**Smek1 (Serine/threonine-protein phosphatase 4 regulatory subunit 3A) in Mus musculus**

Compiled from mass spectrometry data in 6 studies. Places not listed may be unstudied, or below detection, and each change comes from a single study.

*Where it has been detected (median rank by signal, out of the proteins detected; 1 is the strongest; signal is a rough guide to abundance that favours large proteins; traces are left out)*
- ML-1 cells | no. 1200 of 7000 (1 study)
- MH22a cells | no. 1300 of 6300 (1 study)
- N9 microglia | no. 3300 of 6300 (1 study)
- brown adipose tissue | no. 2900 of 4700 (1 study)
- NSC-34 cells | no. 3500 of 6300 (1 study)
- cortical astrocytes | no. 3900 of 6500 (1 study)

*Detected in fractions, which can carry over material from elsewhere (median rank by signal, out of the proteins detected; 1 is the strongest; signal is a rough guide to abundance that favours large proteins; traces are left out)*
- MH-S cells, extracellular vesicles | no. 1100 of 4300 (1 study)
- pancreas, soluble fraction | no. 1200 of 4000 (1 study)